# Exported glycoprotein (BCAM1737), Burkholderia cenocepacia

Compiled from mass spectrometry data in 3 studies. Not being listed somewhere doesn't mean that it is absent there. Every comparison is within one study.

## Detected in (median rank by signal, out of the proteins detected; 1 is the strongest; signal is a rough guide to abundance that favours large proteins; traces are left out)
cultured cells [no. 780 of 2600 (3 studies, 510 to 1300)]

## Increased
Burkholderia cenocepacia K56-2 whole cells grown in LB | pglL complemented vs pglL deletion | 1.6-fold (n=5)

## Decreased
Burkholderia cenocepacia K56-2 whole cells grown in LB | pglL deletion vs wild type | 1.6-fold (n=5)
Burkholderia cenocepacia K56-2 whole cells grown in LB | OGC deletion vs wild type | 1.5-fold (n=5)